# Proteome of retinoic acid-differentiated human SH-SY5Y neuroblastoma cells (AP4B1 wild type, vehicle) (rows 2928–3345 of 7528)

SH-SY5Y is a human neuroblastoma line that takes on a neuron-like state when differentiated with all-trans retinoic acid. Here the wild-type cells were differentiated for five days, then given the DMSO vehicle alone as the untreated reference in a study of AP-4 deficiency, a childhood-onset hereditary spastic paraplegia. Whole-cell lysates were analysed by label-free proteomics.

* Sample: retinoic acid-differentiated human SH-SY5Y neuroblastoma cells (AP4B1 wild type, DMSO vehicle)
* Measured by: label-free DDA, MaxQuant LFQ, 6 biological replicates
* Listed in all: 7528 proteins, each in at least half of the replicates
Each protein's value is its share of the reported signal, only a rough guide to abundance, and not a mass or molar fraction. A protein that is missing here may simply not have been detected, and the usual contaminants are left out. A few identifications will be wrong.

Sorting nexin-12 (SNX12): 39 ppm; Protein polybromo-1 (PBRM1): 39 ppm; Tripeptidyl-peptidase 1 (TPP1): 39 ppm; Ribosome biogenesis regulatory protein homolog (RRS1): 39 ppm; NADH dehydrogenase [ubiquinone] 1 alpha subcomplex subunit 11 (NDUFA11): 39 ppm; Protein misato homolog 1 (MSTO1): 39 ppm; Serine hydrolase BPHL (BPHL): 39 ppm; Adenosine 3'-phospho 5'-phosphosulfate transporter 1 (SLC35B2): 39 ppm; Hydroxysteroid dehydrogenase-like protein 2 (HSDL2): 39 ppm; ATP-dependent zinc metalloprotease YME1L1 (YME1L1): 39 ppm; U3 small nucleolar ribonucleoprotein protein MPP10 (MPHOSPH10): 39 ppm; Nuclear receptor coactivator 5 (NCOA5): 39 ppm; Protein FAM114A2 (FAM114A2): 38 ppm; DNA mismatch repair protein Mlh1 (MLH1): 38 ppm.
Putative divalent cation/proton antiporter TMEM165 (TMEM165): 38 ppm; Spectrin beta chain, non-erythrocytic 2 (SPTBN2): 38 ppm; Pyruvate dehydrogenase protein X component, mitochondrial (PDHX): 38 ppm; von Willebrand factor A domain-containing protein 8 (VWA8): 38 ppm; Deoxycytidylate deaminase (DCTD): 38 ppm; Cysteine-rich secretory protein LCCL domain-containing 2 (CRISPLD2): 38 ppm; Kinesin light chain 4 (KLC4): 38 ppm; Actin-binding protein WASF2 (WASF2): 38 ppm; Egl nine homolog 1 (EGLN1): 38 ppm; Solute carrier family 41 member 3 (SLC41A3): 38 ppm; Acyl-coenzyme A thioesterase 2, mitochondrial (ACOT2): 38 ppm; Serine/threonine-protein kinase MRCK alpha (CDC42BPA): 38 ppm; EF-hand domain-containing protein D2 (EFHD2): 38 ppm; Ethylmalonyl-CoA decarboxylase (ECHDC1): 38 ppm.
Perilipin-2 (PLIN2): 38 ppm; Dual E2 ubiquitin-conjugating enzyme/E3 ubiquitin-protein ligase BIRC6 (BIRC6): 38 ppm; Vacuolar protein sorting-associated protein 11 homolog (VPS11): 38 ppm; Rho-associated protein kinase 2 (ROCK2): 38 ppm; Mitotic-spindle organizing protein 2B (MZT2B/MZT2A): 38 ppm; Ribonuclease H2 subunit A (RNASEH2A): 38 ppm; Peptidyl-prolyl cis-trans isomerase G (PPIG): 38 ppm; Beta-1,3-glucosyltransferase (B3GLCT): 38 ppm; Protein SCO1 homolog, mitochondrial (SCO1): 38 ppm; Derlin-1 (DERL1): 38 ppm; Adhesion G protein-coupled receptor L2 (ADGRL2): 38 ppm; 2',5'-phosphodiesterase 12 (PDE12): 38 ppm; ADP-ribosylation factor 6 (ARF6): 38 ppm; Actin nucleation-promoting factor WASL (WASL): 38 ppm.
COUP transcription factor 1 (NR2F1): 38 ppm; Centrosomal protein of 85 kDa (CEP85): 38 ppm; Coiled-coil domain-containing protein 90B, mitochondrial (CCDC90B): 38 ppm; Protein kish-A (TMEM167A): 38 ppm, found in 5 of 6; Glycine cleavage system H protein, mitochondrial (GCSH): 38 ppm; Bifunctional methylenetetrahydrofolate dehydrogenase/cyclohydrolase, mitochondrial (MTHFD2): 38 ppm; Striatin-interacting protein 1 (STRIP1): 38 ppm; Presenilin-1 (PSEN1): 38 ppm; Cytoplasmic FMR1-interacting protein 1 (CYFIP1): 38 ppm; Triokinase/FMN cyclase (TKFC): 38 ppm; Histone acetyltransferase KAT8 (KAT8): 38 ppm; Heat shock 70 kDa protein 14 (HSPA14): 38 ppm; Periodic tryptophan protein 2 homolog (PWP2): 38 ppm; Pre-mRNA-processing factor 17 (CDC40): 38 ppm.
GTP:AMP phosphotransferase AK3, mitochondrial (AK3): 38 ppm; RISC-loading complex subunit TARBP2 (TARBP2): 38 ppm; Alpha-galactosidase A (GLA): 38 ppm; FAD synthase (FLAD1): 38 ppm; WASH complex subunit 5 (WASHC5): 38 ppm; Transcription elongation factor SPT6 (SUPT6H): 38 ppm; Phosphofurin acidic cluster sorting protein 1 (PACS1): 38 ppm; Protein ZNRD2 (ZNRD2): 38 ppm; 45 kDa calcium-binding protein (SDF4): 38 ppm; Serine/threonine-protein phosphatase 4 regulatory subunit 1 (PPP4R1): 37 ppm; Ribosomal RNA processing protein 1 homolog B (RRP1B): 37 ppm; Ribonucleoside-diphosphate reductase subunit M2 (RRM2): 37 ppm; Serine/threonine-protein kinase PAK 1 (PAK1): 37 ppm; Lipid droplet-regulating VLDL assembly factor AUP1 (AUP1): 37 ppm.
Pseudouridylate synthase 7 homolog (PUS7): 37 ppm; Tether containing UBX domain for GLUT4 (ASPSCR1): 37 ppm; Eukaryotic peptide chain release factor GTP-binding subunit ERF3B (GSPT2): 37 ppm; Mitochondrial import inner membrane translocase subunit TIM14 (DNAJC19): 37 ppm; Splicing regulator SDE2 (SDE2): 37 ppm; Vasodilator-stimulated phosphoprotein (VASP): 37 ppm; Protein NDRG3 (NDRG3): 37 ppm; CD2 antigen cytoplasmic tail-binding protein 2 (CD2BP2): 37 ppm; DNA replication complex GINS protein SLD5 (GINS4): 37 ppm; Methylcrotonoyl-CoA carboxylase subunit alpha, mitochondrial (MCCC1): 37 ppm; Kinesin-like protein KIF3A (KIF3A): 37 ppm; Single-stranded DNA-binding protein 3 (SSBP3): 37 ppm; Proton-coupled zinc antiporter SLC30A9, mitochondrial (SLC30A9): 37 ppm; UPF0598 protein C8orf82 (C8orf82): 37 ppm.
Ferrochelatase, mitochondrial (FECH): 37 ppm; SUN domain-containing protein 1 (SUN1): 37 ppm; WD repeat-containing protein 48 (WDR48): 37 ppm; c-Myc-binding protein (MYCBP): 37 ppm; Unconventional myosin-XVIIIa (MYO18A): 37 ppm; 5'(3')-deoxyribonucleotidase, cytosolic type (NT5C): 37 ppm; Cohesin subunit SA-2 (STAG2): 37 ppm; Nucleolar protein 16 (NOP16): 37 ppm; Beta-catenin-like protein 1 (CTNNBL1): 37 ppm; SWI/SNF-related matrix-associated actin-dependent regulator of chromatin subfamily A containing DEAD/H box 1 (SMARCAD1): 37 ppm; Sterile alpha motif domain-containing protein 1 (SAMD1): 37 ppm; Synapsin-1 (SYN1): 37 ppm; Zinc finger MYM-type protein 2 (ZMYM2): 37 ppm; 1-acyl-sn-glycerol-3-phosphate acyltransferase gamma (AGPAT3): 37 ppm.
Procathepsin L (CTSL): 37 ppm; RNA-binding protein MEX3A (MEX3A): 37 ppm; Asparaginyl-tRNA synthetase (NARS2): 37 ppm; Cyclic AMP-dependent transcription factor ATF-3 (ATF3): 37 ppm, found in 4 of 6; Cytochrome c oxidase assembly factor 3 homolog, mitochondrial (COA3): 37 ppm; Phosphatidylinositol 4-phosphate 5-kinase type-1 alpha (PIP5K1A): 37 ppm; tRNA (34-2'-O)-methyltransferase regulator WDR6 (WDR6): 37 ppm; Retinal rod rhodopsin-sensitive cGMP 3',5'-cyclic phosphodiesterase subunit delta (PDE6D): 37 ppm; Ubiquitin carboxyl-terminal hydrolase 15 (USP15): 37 ppm; Exocyst complex component 6B (EXOC6B): 37 ppm; Purine nucleoside phosphorylase (PNP): 37 ppm; Mitochondrial import receptor subunit TOM7 homolog (TOMM7): 37 ppm; BRI3-binding protein (BRI3BP): 37 ppm; Centromere/kinetochore protein zw10 homolog (ZW10): 37 ppm.
Heat shock 70 kDa protein 12A (HSPA12A): 37 ppm; Putative ATP-dependent RNA helicase DHX57 (DHX57): 36 ppm; Protein farnesyltransferase/geranylgeranyltransferase type-1 subunit alpha (FNTA): 36 ppm; Immunoglobulin superfamily member 3 (IGSF3): 36 ppm; Polypeptide N-acetylgalactosaminyltransferase 1 (GALNT1): 36 ppm; Beta-2-syntrophin (SNTB2): 36 ppm; Pre-B-cell leukemia transcription factor-interacting protein 1 (PBXIP1): 36 ppm; DNA-3-methyladenine glycosylase (MPG): 36 ppm; Poly(rC)-binding protein 4 (PCBP4): 36 ppm; Ribosome quality control complex subunit NEMF (NEMF): 36 ppm; Haloacid dehalogenase-like hydrolase domain-containing protein 2 (HDHD2): 36 ppm; RNA-binding protein 20 (RBM20): 36 ppm; Superkiller complex protein 3 (SKIC3): 36 ppm; Zinc finger CCCH domain-containing protein 11A (ZC3H11A): 36 ppm.
RUS family member 1 (RUSF1): 36 ppm; Coiled-coil domain-containing protein 167 (CCDC167): 36 ppm; Protein sprouty homolog 4 (SPRY4): 36 ppm; High mobility group nucleosome-binding domain-containing protein 4 (HMGN4): 36 ppm; HIG1 domain family member 1A, mitochondrial (HIGD1A): 36 ppm; ATP-dependent Clp protease proteolytic subunit, mitochondrial (CLPP): 36 ppm; ADP-ribosylation factor-like protein 1 (ARL1): 36 ppm; Cilia- and flagella-associated protein 298 (CFAP298): 36 ppm; Vesicle transport protein SFT2C (SFT2D3): 36 ppm; Immediate early response 3-interacting protein 1 (IER3IP1): 36 ppm; GTP-binding protein 1 (GTPBP1): 36 ppm; Cleavage stimulation factor subunit 2 tau variant (CSTF2T): 36 ppm; THO complex subunit 3 (THOC3): 36 ppm; Charged multivesicular body protein 6 (CHMP6): 36 ppm.
Cullin-2 (CUL2): 36 ppm; Kinetochore-associated protein 1 (KNTC1): 36 ppm; Integrator complex subunit 1 (INTS1): 36 ppm; Cyclin-G-associated kinase (GAK): 36 ppm; Protein MAK16 homolog (MAK16): 36 ppm; Dynein axonemal assembly factor 10 (DNAAF10): 36 ppm; Iron-responsive element-binding protein 2 (IREB2): 36 ppm; Large ribosomal subunit protein mL65 (MRPS30): 36 ppm; Alanine--tRNA ligase, mitochondrial (AARS2): 36 ppm; NADH dehydrogenase [ubiquinone] 1 alpha subcomplex subunit 3 (NDUFA3): 36 ppm; Probable ATP-dependent RNA helicase DDX27 (DDX27): 36 ppm; Polymerase delta-interacting protein 2 (POLDIP2): 36 ppm; Cyclin-dependent kinase 9 (CDK9): 36 ppm; Angio-associated migratory cell protein (AAMP): 36 ppm.
Ribosome biogenesis protein BMS1 homolog (BMS1): 36 ppm; Small COPII coat GTPase SAR1B (SAR1B): 36 ppm; Large ribosomal subunit protein bL9m (MRPL9): 36 ppm; Histone acetyltransferase KAT7 (KAT7): 36 ppm; Deoxyhypusine synthase (DHPS): 36 ppm; mRNA-capping enzyme (RNGTT): 36 ppm; Phosducin-like protein 3 (PDCL3): 36 ppm; Isocitrate dehydrogenase [NAD] subunit beta, mitochondrial (IDH3B): 36 ppm; Death-inducer obliterator 1 (DIDO1): 35 ppm; Mitochondrial Rho GTPase 1 (RHOT1): 35 ppm; C-Jun-amino-terminal kinase-interacting protein 3 (MAPK8IP3): 35 ppm; 3-keto-steroid reductase/17-beta-hydroxysteroid dehydrogenase 7 (HSD17B7): 35 ppm; RNA-binding protein PNO1 (PNO1): 35 ppm; Small ribosomal subunit protein uS12m (MRPS12): 35 ppm.
Acyl-CoA-binding domain-containing protein 7 (ACBD7): 35 ppm; Protein FAM162A (FAM162A): 35 ppm; Endoplasmic reticulum lectin 1 (ERLEC1): 35 ppm; Myelin protein zero-like protein 1 (MPZL1): 35 ppm; Unconventional prefoldin RPB5 interactor 1 (URI1): 35 ppm; Hypoxia-inducible factor 1-alpha inhibitor (HIF1AN): 35 ppm; Nuclear transcription factor Y subunit gamma (NFYC): 35 ppm; Transmembrane ascorbate-dependent reductase CYB561 (CYB561): 35 ppm; Casein kinase I isoform delta (CSNK1D): 35 ppm; BAG family molecular chaperone regulator 5 (BAG5): 35 ppm; RNA polymerase II-associated protein 3 (RPAP3): 35 ppm; Ribulose-phosphate 3-epimerase (RPE): 35 ppm; KIF-binding protein (KIFBP): 35 ppm; Histone PARylation factor 1 (HPF1): 35 ppm.
Ribosomal protein S6 kinase alpha-3 (RPS6KA3): 35 ppm; Band 4.1-like protein 5 (EPB41L5): 35 ppm; Flavin reductase (NADPH) (BLVRB): 35 ppm; NADH dehydrogenase [ubiquinone] 1 alpha subcomplex assembly factor 3 (NDUFAF3): 35 ppm; Vesicle-associated membrane protein 7 (VAMP7): 35 ppm; SWI/SNF-related matrix-associated actin-dependent regulator of chromatin subfamily D member 2 (SMARCD2): 35 ppm; Neuroblast differentiation-associated protein AHNAK (AHNAK): 35 ppm; Lysophosphatidylserine lipase ABHD12 (ABHD12): 35 ppm; MAX gene-associated protein (MGA): 35 ppm; 1,4-alpha-glucan-branching enzyme (GBE1): 35 ppm; Nucleolar protein 11 (NOL11): 35 ppm; Influenza virus NS1A-binding protein (IVNS1ABP): 35 ppm; Dipeptidyl peptidase 9 (DPP9): 35 ppm; Dolichyl-phosphate beta-glucosyltransferase (ALG5): 35 ppm.
MMS19 nucleotide excision repair protein homolog (MMS19): 35 ppm; Survival motor neuron protein (SMN1): 35 ppm; TOM1-like protein 1 (TOM1L1): 35 ppm; COMM domain-containing protein 9 (COMMD9): 35 ppm; Squalene synthase (FDFT1): 35 ppm; Nitric oxide synthase-interacting protein (NOSIP): 35 ppm; Serine/arginine-rich splicing factor 12 (SRSF12): 35 ppm; Agrin (AGRN): 35 ppm; Ankyrin repeat and KH domain-containing protein 1 (ANKHD1): 35 ppm; Protocadherin Fat 1 (FAT1): 35 ppm; FSD1-like protein (FSD1L): 35 ppm; Methylmalonyl-CoA mutase, mitochondrial (MMUT): 35 ppm; Lysocardiolipin acyltransferase 1 (LCLAT1): 35 ppm; Alpha-globin transcription factor CP2 (TFCP2): 35 ppm.
Phosphatidylinositol 4-kinase alpha (PI4KA): 35 ppm; Rho guanine nucleotide exchange factor 40 (ARHGEF40): 35 ppm; Centrosome-associated protein 350 (CEP350): 35 ppm; Sex comb on midleg-like protein 2 (SCML2): 35 ppm; TBC1 domain family member 13 (TBC1D13): 35 ppm; Heat shock factor protein 1 (HSF1): 35 ppm; E3 ubiquitin-protein ligase CBL (CBL): 35 ppm; Tripartite motif-containing protein 67 (TRIM67): 35 ppm; Small ribosomal subunit protein mS23 (MRPS23): 35 ppm; Zinc phosphodiesterase ELAC protein 2 (ELAC2): 35 ppm; Putative protein-lysine deacylase ABHD14B (ABHD14B): 35 ppm; Corrinoid adenosyltransferase MMAB (MMAB): 35 ppm; Phosphoenolpyruvate carboxykinase [GTP], mitochondrial (PCK2): 34 ppm; Y-box-binding protein 2 (YBX2): 34 ppm.
E3 ubiquitin-protein ligase TRIM33 (TRIM33): 34 ppm; Signal transducer and activator of transcription 3 (STAT3): 34 ppm; Nucleus accumbens-associated protein 1 (NACC1): 34 ppm; Isoaspartyl peptidase/L-asparaginase (ASRGL1): 34 ppm; E3 ubiquitin-protein ligase MYCBP2 (MYCBP2): 34 ppm; Rho GTPase-activating protein 35 (ARHGAP35): 34 ppm; Dual specificity mitogen-activated protein kinase kinase 1 (MAP2K1): 34 ppm; Serine/threonine-protein phosphatase 2A catalytic subunit beta isoform (PPP2CB): 34 ppm; NPC intracellular cholesterol transporter 1 (NPC1): 34 ppm; Protocadherin beta-14 (PCDHB14): 34 ppm; RILP-like protein 1 (RILPL1): 34 ppm; STAM-binding protein (STAMBP): 34 ppm; U8 snoRNA-decapping enzyme (NUDT16): 34 ppm; Rhotekin (RTKN): 34 ppm.
Sigma intracellular receptor 2 (TMEM97): 34 ppm; Dolichyl-diphosphooligosaccharide--protein glycosyltransferase subunit MAGT1 (MAGT1): 34 ppm; Protein regulator of cytokinesis 1 (PRC1): 34 ppm; ADP-dependent glucokinase (ADPGK): 34 ppm; Oxysterol-binding protein-related protein 9 (OSBPL9): 34 ppm; 18S rRNA (guanine-N(7))-methyltransferase (BUD23): 34 ppm; Complex I assembly factor TIMMDC1, mitochondrial (TIMMDC1): 34 ppm; Tuberin (TSC2): 34 ppm; Zinc finger CCCH domain-containing protein 15 (ZC3H15): 34 ppm; WD repeat-containing protein 47 (WDR47): 34 ppm; WD repeat domain phosphoinositide-interacting protein 3 (WDR45B): 34 ppm; Ras GTPase-activating-like protein IQGAP2 (IQGAP2): 34 ppm; CD151 antigen (CD151): 34 ppm; Insulin-like growth factor-binding protein-like 1 (IGFBPL1): 34 ppm.
Protein pelota homolog (PELO): 34 ppm; 5-cytosine rRNA methyltransferase NSUN4 (NSUN4): 34 ppm; Plastin-3 (PLS3): 34 ppm; Phosphopantothenate--cysteine ligase (PPCS): 34 ppm; Kynurenine--oxoglutarate transaminase 1 (KYAT1): 34 ppm; Ganglioside-induced differentiation-associated protein 1-like 1 (GDAP1L1): 34 ppm; Transmembrane protein 115 (TMEM115): 34 ppm; E3 ubiquitin-protein ligase synoviolin (SYVN1): 34 ppm; CGG triplet repeat-binding protein 1 (CGGBP1): 34 ppm; Ribonuclease H2 subunit C (RNASEH2C): 34 ppm; Ras-related protein Rab-23 (RAB23): 34 ppm; Podocalyxin (PODXL): 34 ppm; Retinoid-inducible serine carboxypeptidase (SCPEP1): 34 ppm; Telomere-associated protein RIF1 (RIF1): 34 ppm.
Mitochondrial 10-formyltetrahydrofolate dehydrogenase (ALDH1L2): 33 ppm; WD repeat-containing protein 41 (WDR41): 33 ppm; Protein KHNYN (KHNYN): 33 ppm; Wings apart-like protein homolog (WAPL): 33 ppm; NEDD8 ultimate buster 1 (NUB1): 33 ppm; TOM1-like protein 2 (TOM1L2): 33 ppm; Proton-activated chloride channel (PACC1): 33 ppm; Myc box-dependent-interacting protein 1 (BIN1): 33 ppm; Glucose-6-phosphatase 3 (G6PC3): 33 ppm; COMM domain-containing protein 2 (COMMD2): 33 ppm; Origin recognition complex subunit 3 (ORC3): 33 ppm; Sepiapterin reductase (SPR): 33 ppm; Kinesin-like protein KIF26A (KIF26A): 33 ppm; Telomeric repeat-binding factor 2 (TERF2): 33 ppm.
Transcriptional repressor CTCF (CTCF): 33 ppm; Transcription factor Sp1 (SP1): 33 ppm; T-box transcription factor TBX3 (TBX3): 33 ppm; Nipped-B-like protein (NIPBL): 33 ppm; WD repeat-containing protein 11 (WDR11): 33 ppm; Endoplasmic reticulum membrane protein complex subunit 7 (EMC7): 33 ppm; Sorting nexin-14 (SNX14): 33 ppm; Dehydrogenase/reductase SDR family member 1 (DHRS1): 33 ppm; Phosphatidylinositol 5-phosphate 4-kinase type-2 alpha (PIP4K2A): 33 ppm; Prenylated Rab acceptor protein 1 (RABAC1): 33 ppm, found in 5 of 6; Interferon-induced protein with tetratricopeptide repeats 5 (IFIT5): 33 ppm; NADH dehydrogenase [ubiquinone] flavoprotein 3, mitochondrial (NDUFV3): 33 ppm; Mothers against decapentaplegic homolog 3 (SMAD3): 33 ppm; Phospholipase DDHD1 (DDHD1): 33 ppm.
Histone deacetylase 1 (HDAC1): 33 ppm; ADP-ribosylation factor GTPase-activating protein 2 (ARFGAP2): 33 ppm; TLE family member 5 (TLE5): 33 ppm; Huntingtin-interacting protein 1-related protein (HIP1R): 33 ppm; OX-2 membrane glycoprotein (CD200): 33 ppm; WD repeat-containing protein 75 (WDR75): 33 ppm; Ras-related protein Rap-1A (RAP1A): 33 ppm; Mediator of RNA polymerase II transcription subunit 12 (MED12): 33 ppm; Ubiquitin carboxyl-terminal hydrolase 47 (USP47): 33 ppm; Muscarinic acetylcholine receptor M3 (CHRM3): 33 ppm; Tubulin--tyrosine ligase-like protein 12 (TTLL12): 33 ppm; MAP kinase-activating death domain protein (MADD): 33 ppm; HMG box transcription factor BBX (BBX): 33 ppm, found in 5 of 6; G patch domain-containing protein 2 (GPATCH2): 33 ppm.
Zinc finger protein 460 (ZNF460): 33 ppm; Protein DDI1 homolog 2 (DDI2): 33 ppm; Rab-like protein 6 (RABL6): 33 ppm; Translocator protein (TSPO): 33 ppm; Reactive oxygen species modulator 1 (ROMO1): 33 ppm; Chromodomain-helicase-DNA-binding protein 1 (CHD1): 33 ppm; Superkiller complex protein 2 (SKIC2): 33 ppm; Opioid growth factor receptor (OGFR): 33 ppm; FXYD domain-containing ion transport regulator 6 (FXYD6): 33 ppm; Striatin-3 (STRN3): 33 ppm; Thymidine kinase, cytosolic (TK1): 33 ppm; Something about silencing protein 10 (UTP3): 33 ppm; Activating signal cointegrator 1 complex subunit 3 (ASCC3): 33 ppm; Huntingtin (HTT): 33 ppm.
E3 ubiquitin-protein ligase RNF126 (RNF126): 32 ppm; Large ribosomal subunit protein mL42 (MRPL42): 32 ppm; CCR4-NOT transcription complex subunit 3 (CNOT3): 32 ppm; Nebulette (NEBL): 32 ppm; Coiled-coil domain-containing protein 22 (CCDC22): 32 ppm; Adaptin ear-binding coat-associated protein 2 (NECAP2): 32 ppm; Cyclin-dependent kinase 2 (CDK2): 32 ppm; Calmodulin-regulated spectrin-associated protein 1 (CAMSAP1): 32 ppm; Adenosine 5'-monophosphoramidase HINT3 (HINT3): 32 ppm; High affinity cationic amino acid transporter 1 (SLC7A1): 32 ppm; Large ribosomal subunit protein mL43 (MRPL43): 32 ppm; Calcium-binding protein 39 (CAB39): 32 ppm; Exosome complex component RRP46 (EXOSC5): 32 ppm; Pre-mRNA-splicing factor 38B (PRPF38B): 32 ppm.
Glutathione peroxidase 7 (GPX7): 32 ppm; DIS3-like exonuclease 2 (DIS3L2): 32 ppm; Trafficking protein particle complex subunit 5 (TRAPPC5): 32 ppm; CCR4-NOT transcription complex subunit 10 (CNOT10): 32 ppm; E3 ubiquitin-protein ligase HERC2 (HERC2): 32 ppm; Probable E3 ubiquitin-protein ligase IRF2BPL (IRF2BPL): 32 ppm; Protein THEM6 (THEM6): 32 ppm; Haloacid dehalogenase-like hydrolase domain-containing 5 (HDHD5): 32 ppm; Cytochrome c oxidase assembly factor 6 homolog (COA6): 32 ppm; Transmembrane protein 184C (TMEM184C): 32 ppm; Ubiquitin-conjugating enzyme E2 E1 (UBE2E1): 32 ppm; Trafficking protein particle complex subunit 8 (TRAPPC8): 32 ppm; Large ribosomal subunit protein uL29m (MRPL47): 32 ppm; Pre-B-cell leukemia transcription factor 3 (PBX3): 32 ppm.
THO complex subunit 1 (THOC1): 32 ppm; Suppressor of tumorigenicity 7 protein (ST7): 32 ppm; Origin recognition complex subunit 2 (ORC2): 32 ppm; A-kinase anchor protein 8-like (AKAP8L): 32 ppm; Solute carrier family 25 member 44 (SLC25A44): 32 ppm; COMM domain-containing protein 1 (COMMD1): 32 ppm; KRR1 small subunit processome component homolog (KRR1): 32 ppm; RAF proto-oncogene serine/threonine-protein kinase (RAF1): 32 ppm; Filamin-binding LIM protein 1 (FBLIM1): 32 ppm; Phosphatidylinositol 4-phosphate 3-kinase C2 domain-containing subunit beta (PIK3C2B): 32 ppm; Arpin (ARPIN): 32 ppm; Prostaglandin F2 receptor negative regulator (PTGFRN): 32 ppm; ATP-binding cassette sub-family F member 3 (ABCF3): 32 ppm; Beta-enolase (ENO3): 32 ppm.
Disco-interacting protein 2 homolog B (DIP2B): 32 ppm; Vacuolar protein sorting-associated protein 33B (VPS33B): 32 ppm; Arginyl-tRNA--protein transferase 1 (ATE1): 32 ppm; 5'-nucleotidase domain-containing protein 1 (NT5DC1): 32 ppm; Coiled-coil domain-containing protein 25 (CCDC25): 32 ppm; Protein Hook homolog 3 (HOOK3): 32 ppm; Serine/threonine-protein kinase PAK 4 (PAK4): 32 ppm; Disintegrin and metalloproteinase domain-containing protein 17 (ADAM17): 32 ppm; Metallophosphoesterase MPPED2 (MPPED2): 32 ppm; Integrator complex subunit 13 (INTS13): 32 ppm; WD repeat-containing protein 37 (WDR37): 32 ppm; H(+)/Cl(-) exchange transporter 7 (CLCN7): 32 ppm; Actin-binding protein WASF1 (WASF1): 32 ppm; Negative elongation factor E (NELFE): 32 ppm.
Presequence protease, mitochondrial (PITRM1): 32 ppm; Bifunctional polynucleotide phosphatase/kinase (PNKP): 32 ppm; Protein MANBAL (MANBAL): 32 ppm; Neutral amino acid transporter A (SLC1A4): 32 ppm; REST corepressor 3 (RCOR3): 32 ppm; GDP-mannose 4,6 dehydratase (GMDS): 32 ppm; RNA polymerase-associated protein LEO1 (LEO1): 32 ppm; ER membrane protein complex subunit 4 (EMC4): 32 ppm; Probable E3 ubiquitin-protein ligase HERC4 (HERC4): 32 ppm; Trafficking protein particle complex subunit 2-like protein (TRAPPC2L): 32 ppm; La-related protein 7 (LARP7): 31 ppm; NADH-ubiquinone oxidoreductase chain 2 (MT-ND2): 31 ppm; Girdin (CCDC88A): 31 ppm; Coiled-coil domain-containing protein 93 (CCDC93): 31 ppm.
Epidermal growth factor receptor substrate 15 (EPS15): 31 ppm; Cell cycle control protein 50A (TMEM30A): 31 ppm; Proteasome assembly chaperone 4 (PSMG4): 31 ppm; ADP-ribosylation factor-like protein 6-interacting protein 4 (ARL6IP4): 31 ppm; Ras-related protein Rab-33B (RAB33B): 31 ppm; Amine oxidase [flavin-containing] A (MAOA): 31 ppm; UPF0461 protein C5orf24 (C5orf24): 31 ppm; U4/U6.U5 small nuclear ribonucleoprotein 27 kDa protein (SNRNP27): 31 ppm; MYND-type zinc finger-containing chromatin reader ZMYND8 (ZMYND8): 31 ppm; Glycerol-3-phosphate phosphatase (PGP): 31 ppm; Endothelin-converting enzyme-like 1 (ECEL1): 31 ppm; GATOR1 complex protein NPRL2 (NPRL2): 31 ppm; Nucleolar GTP-binding protein 2 (GNL2): 31 ppm; eEF1A lysine and N-terminal methyltransferase (METTL13): 31 ppm.
Protoporphyrinogen oxidase (PPOX): 31 ppm; Acyl-CoA:lysophosphatidylglycerol acyltransferase 1 (LPGAT1): 31 ppm; Protein ARK2N (ARK2N): 31 ppm; Notchless protein homolog 1 (NLE1): 31 ppm; Probable E3 ubiquitin-protein ligase DTX3 (DTX3): 31 ppm; Cyclin-dependent kinase 4 (CDK4): 31 ppm; Ubiquitin conjugation factor E4 B (UBE4B): 31 ppm; Pre-mRNA-splicing factor ATP-dependent RNA helicase PRP16 (DHX38): 31 ppm; ADP-ribosylhydrolase ARH3 (ADPRS): 31 ppm; Ras-related protein Rab-22A (RAB22A): 31 ppm; Chromodomain-helicase-DNA-binding protein 3 (CHD3): 31 ppm; Golgi-specific brefeldin A-resistance guanine nucleotide exchange factor 1 (GBF1): 31 ppm.